**Dietary cholic acid and small intestinal bile acids in amoxicillin-treated female C57BL/6 mice**

Female C57BL/6 mice received amoxicillin in drinking water for 24 hours. They were fed either powdered chow with added cholic acid, starting 24 hours before the antibiotic, or powdered chow alone. Small intestinal luminal contents were then analysed by targeted LC-MS/MS for bile acids. The comparison asks whether supplying the primary bile acid cholic acid restores the bile acid pool when gut bacteria are depleted.

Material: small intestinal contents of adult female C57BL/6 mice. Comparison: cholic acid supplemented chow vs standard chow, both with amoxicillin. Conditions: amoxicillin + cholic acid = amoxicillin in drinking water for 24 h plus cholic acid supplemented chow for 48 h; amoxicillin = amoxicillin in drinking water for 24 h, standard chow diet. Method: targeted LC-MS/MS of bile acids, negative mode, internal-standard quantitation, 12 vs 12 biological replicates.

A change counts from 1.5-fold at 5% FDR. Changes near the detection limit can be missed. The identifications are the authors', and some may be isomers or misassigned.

Of 11 compounds compared, 5 were higher and 2 lower in “amoxicillin + cholic acid” than in “amoxicillin”.

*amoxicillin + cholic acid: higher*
Taurodeoxycholic acid: 5.1x, 12/12 agree; Cholic acid: 2.9x, 12/12 agree; Glycodeoxycholic acid: 2.4x, 12/12 agree; Taurocholic acid: 2.4x, 12/12 agree; Taurolithocholic acid: 1.5x, 12/12 agree.

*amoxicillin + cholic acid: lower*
Taurochenodeoxycholic acid: 2.4x, 12/12 agree; Tauro-alpha-muricholic acid: 1.8x, 12/12 agree.

Cholic acid, taurocholic acid and taurodeoxycholic acid rise with supplementation. Even so, cholic acid and deoxycholic acid conjugates stay far below the levels in mice not given the antibiotic. Supplementation therefore only partly restores them.